Title: Regulator of chromosome condensation, putative (PF3D7_0403100) in Plasmodium falciparum

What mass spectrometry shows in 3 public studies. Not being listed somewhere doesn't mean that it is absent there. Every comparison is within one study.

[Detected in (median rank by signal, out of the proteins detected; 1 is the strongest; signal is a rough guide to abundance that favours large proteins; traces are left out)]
- gametocytes — rank 1600 of 4300 (1 study)
- cultured cells — rank 2200 of 3800 (2 studies, 2100 to 2300)
- asexual blood stage (Plasmodium falciparum with Homo sapiens) — rank 4000 of 5900 (1 study)

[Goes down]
- GD1 knockout vs wild type, day 5 [Plasmodium falciparum gametocytes in cultured human red blood cells]: 1.9× (n=5)